4-Hydroxyphenylacetoylcarnitine

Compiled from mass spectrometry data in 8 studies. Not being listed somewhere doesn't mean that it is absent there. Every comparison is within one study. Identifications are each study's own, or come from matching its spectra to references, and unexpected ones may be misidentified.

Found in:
* blood plasma (Homo sapiens) — 5 studies
* urine (Homo sapiens) — 2 studies
* skeletal muscle (Bos taurus) — 1 study

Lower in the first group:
* 4-day vegetarian diet vs habitual omnivorous diet, in urine of healthy omnivorous adult women: 1.7× (n=35)